Title: RAB18, member RAS oncogene family (RAB18) in Canis lupus

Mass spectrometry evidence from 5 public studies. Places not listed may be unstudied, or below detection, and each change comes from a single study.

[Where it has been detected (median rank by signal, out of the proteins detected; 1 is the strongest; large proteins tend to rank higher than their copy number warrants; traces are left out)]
• endothelial colony-forming cells; #580 of 7200 (1 study)

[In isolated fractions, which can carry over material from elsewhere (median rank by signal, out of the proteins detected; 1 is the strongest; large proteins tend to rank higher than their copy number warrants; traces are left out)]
• dog uterine stromal cells, extracellular vesicles; #490 of 2200 (1 study)
• duodenum, mucus; #700 of 3300 (1 study)
• jejunum, mucus; #850 of 3500 (1 study)
• ileum, mucus; #920 of 3100 (1 study)

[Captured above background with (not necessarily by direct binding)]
• claudin 10b pull-down vs GFP alone, in anti-GFP pull-downs from MDCK-C7 cells expressing tagged human claudins or GFP: 3-fold (n=4)
• claudin 12 pull-down vs GFP alone, in anti-GFP pull-downs from MDCK-C7 cells expressing tagged human claudins or GFP: 3.9-fold (n=4)
• Pals1-APEX2-EGFP with H2O2 (0 min) vs no-peroxide control, in streptavidin pull-downs of APEX2 proximity-labelled proteins from MDCK-II cells: quantified only in Pals1 0 min (n=3)